## Deinococcus radiodurans R1 after 10 kGy ionizing radiation and 4 h recovery versus sham

D. radiodurans cultures in exponential phase were exposed to 10 kGy of acute ionizing radiation and recovered for four hours in fresh medium, alongside mock-treated controls. By this time the cells are reassembling their genome through homologous recombination and other repair pathways. Proteins were measured by label-free shotgun proteomics.

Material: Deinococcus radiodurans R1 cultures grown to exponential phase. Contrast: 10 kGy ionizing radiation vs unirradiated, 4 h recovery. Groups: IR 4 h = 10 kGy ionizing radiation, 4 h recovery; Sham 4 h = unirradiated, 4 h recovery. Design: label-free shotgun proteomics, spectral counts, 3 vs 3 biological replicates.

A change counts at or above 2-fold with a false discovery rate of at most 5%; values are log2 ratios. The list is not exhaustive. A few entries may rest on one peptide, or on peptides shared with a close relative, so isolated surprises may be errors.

Of 1679 proteins compared, 41 were higher and 21 lower in “IR 4 h” than in “Sham 4 h”.

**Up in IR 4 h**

| Symbol | Description | Log2 ratio | Same direction in |
| --- | --- | --- | --- |
| ddrD | DNA damage response protein D | +5.6 | 3/3 |
| pprA | DNA repair protein PprA | +4.5 | 3/3 |
| ddrB | Single-stranded DNA-binding protein DdrB | +3.4 | 3/3 |
| ssb | Single-stranded DNA-binding protein | +2.8 | 3/3 |
| DR_0361 | Competence protein ComEC/Rec2-related protein | +2.6 | 3/3 |
| DR_0685 | DUF11 domain-containing protein | +2.3 | 3/3 |
| DR_0139 | GTPase HflX (GTP-binding protein HflX) | +2.2 | 3/3 |
| DR_2594 | Magnesium protoporphyrin chelatase, putative | +2.1 | 3/3 |
| recA | Protein RecA | +2.1 | 3/3 |
| groEL | Chaperonin GroEL | +2.1 | 3/3 |
| cinA | CinA-like protein | +1.8 | 3/3 |
| DR_2275 | UvrABC system protein B (Protein UvrB) (Excinuclease ABC subunit B) | +1.8 | 3/3 |
| DR_0001 | DNA polymerase III subunit beta (EC 2.7.7.7) | +1.7 | 3/3 |
| uvrA | UvrABC system protein A | +1.7 | 3/3 |
| DR_1522 | Pyrroline-5-carboxylate reductase (P5C reductase) (P5CR) (EC 1.5.1.2) (PCA reductase) | +1.4 | 3/3 |
| DR_0906 | DNA topoisomerase (ATP-hydrolyzing) (EC 5.99.1.3) | +1.4 | 3/3 |
| DR_1289 | DNA helicase RecQ | +1.4 | 3/3 |
| rpsE | Small ribosomal subunit protein uS5 | +1.2 | 3/3 |
| DR_1913 | DNA gyrase subunit A (EC 5.99.1.3) | +1.0 | 3/3 |
| DR_2042 | Circularly permuted ATP-grasp type 2 domain-containing protein | +1.0 | 3/3 |

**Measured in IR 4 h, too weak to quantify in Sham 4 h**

| Symbol | Protein name | Replicates detected |
| --- | --- | --- |
| ddrA | Single-stranded DNA-binding protein DdrA | 3/3 |
| DR_0053 | Damage-inducible protein DinB | 3/3 |
| DR_1359 | Outer membrane protein | 3/3 |
| DR_A0345 | Erythromycin esterase | 3/3 |
| DR_0360 | DUF3006 domain-containing protein | 3/3 |
| DR_2464 | Peptidyl-prolyl cis-trans isomerase (EC 5.2.1.8) | 3/3 |
| DR_C0013 | N-acetylmuramoyl-L-alanine amidase, putative | 3/3 |
| DR_2173 | WGR domain-containing protein | 3/3 |
| DR_C0016 | Phosphodiester glycosidase domain-containing protein | 3/3 |
| DR_A0075 | Transposase, putative | 3/3 |
| DR_A0076 | ORC1/DEAH AAA+ ATPase domain-containing protein | 3/3 |
| DR_1558 | DNA-binding response regulator | 3/3 |
| purQ | Phosphoribosylformylglycinamidine synthase subunit PurQ | 3/3 |
| DR_0219 | RiboL-PSP-HEPN domain-containing protein | 3/3 |
| luxS | S-ribosylhomocysteine lyase | 3/3 |
| DR_0491 | DJ-1/PfpI domain-containing protein | 3/3 |
| hisG | ATP phosphoribosyltransferase | 3/3 |
| DR_2242 | Thiol-specific antioxidant protein, putative | 3/3 |
| DR_0987 | DNA-binding response regulator | 3/3 |
| DR_2075 | Ferredoxin | 3/3 |
| DR_B0097 | AB hydrolase-1 domain-containing protein | 3/3 |

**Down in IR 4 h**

| Gene | Protein name | Log2 ratio | Same direction in |
| --- | --- | --- | --- |
| uvrC | UvrABC system protein C | -3.6 | 3/3 |
| DR_C0037 | Nodulation protein-related protein | -3.3 | 3/3 |
| DR_B0067 | Extracellular nuclease, putative | -2.8 | 3/3 |
| murA | UDP-N-acetylglucosamine 1-carboxyvinyltransferase | -2.5 | 3/3 |
| DR_0183 | Glutamate synthase, large subunit | -1.5 | 3/3 |
| DR_0405 | Alpha-dextran endo-1,6-alpha-glucosidase | -1.3 | 3/3 |
| DR_0823 | ROK family protein | -1.2 | 3/3 |

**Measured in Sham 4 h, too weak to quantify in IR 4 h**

| Gene name | Protein name | Replicates detected |
| --- | --- | --- |
| DR_1666 | Potassium uptake protein KtrA | 3/3 |
| DR_1384 | Transcriptional regulator, TetR family | 3/3 |
| hemA | Glutamyl-tRNA reductase | 3/3 |
| ispF | 2-C-methyl-D-erythritol 2,4-cyclodiphosphate synthase | 3/3 |
| DR_B0068 | Fibronectin type-III domain-containing protein | 3/3 |
| DR_0694 | V-type ATP synthase subunit H | 3/3 |
| DR_1292 | Molybdenum cofactor biosynthesis protein B | 3/3 |
| DR_A0155 | Integrase/recombinase, putative | 3/3 |
| cysH | Adenosine 5'-phosphosulfate reductase | 3/3 |
| DR_1765 | Alkyl hydroperoxide reductase AhpD (EC 1.11.1.15) | 3/3 |
| dxs | 1-deoxy-D-xylulose-5-phosphate synthase | 3/3 |
| DR_0279 | HotDog ACOT-type domain-containing protein | 3/3 |
| xseA | Exodeoxyribonuclease 7 large subunit | 3/3 |
| DR_1379 | Transcriptional repressor, TetR family | 3/3 |

DdrD and PprA show the largest increases, with DdrA, DdrB, SSB, RecA, RecQ, the DinB damage-inducible protein, both DNA gyrase subunits and the DNA polymerase III beta clamp also elevated. In contrast the excinuclease subunit UvrC falls even though UvrA and UvrB rise. Cultures were nearing stationary phase by this time, which may contribute to some changes.